Os09g0482400 (Heat shock protein), Oryza sativa

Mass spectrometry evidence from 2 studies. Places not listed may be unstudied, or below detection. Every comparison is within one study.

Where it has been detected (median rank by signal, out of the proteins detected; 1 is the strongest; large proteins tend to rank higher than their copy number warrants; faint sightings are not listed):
* leaf | #5800 of 10000 (1 study)

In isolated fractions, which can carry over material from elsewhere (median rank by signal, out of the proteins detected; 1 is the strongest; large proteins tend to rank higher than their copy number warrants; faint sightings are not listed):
* leaf, plasma membrane | #30 of 2000 (1 study)
* leaf sheath, plasma membrane | #38 of 1900 (1 study)
* etiolated seedling, plasma membrane | #46 of 1500 (1 study)